**PP_1874 Glutathione peroxidase in Pseudomonas putida**

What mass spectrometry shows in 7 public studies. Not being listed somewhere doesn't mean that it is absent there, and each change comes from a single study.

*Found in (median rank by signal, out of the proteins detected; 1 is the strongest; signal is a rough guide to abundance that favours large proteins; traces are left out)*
- cultured cells; no. 1000 of 1800 (7 studies, 700 to 1300)

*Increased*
- engineered Pseudomonas putida KT2440 strain 2162 cells | gacA deletion vs parent strain | 2.1x (n=4)
- Pseudomonas putida KT2440 engineered strain 2595 | 24 h vs 8 h in deepwell plates | 1.5x (n=3)